**PSO2 (DNA cross-link repair protein PSO2/SNM1), Saccharomyces cerevisiae [P30620]**

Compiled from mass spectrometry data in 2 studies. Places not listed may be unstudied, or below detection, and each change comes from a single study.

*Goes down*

Zeocin vs untreated, in wild-type cells [chromatin fraction of alpha-factor G1-arrested Saccharomyces cerevisiae cells]: 1.4-fold (n=3)

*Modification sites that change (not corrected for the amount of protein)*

S62 phosphorylation (P30620): nitrogen starvation vs exponential growth, wild type [Saccharomyces cerevisiae wild-type cells grown in synthetic dextrose complete medium]: 1.7-fold lower (n=6)
S89 phosphorylation (P30620): nitrogen starvation vs exponential growth, wild type [Saccharomyces cerevisiae wild-type cells grown in synthetic dextrose complete medium]: 2-fold lower (n=6)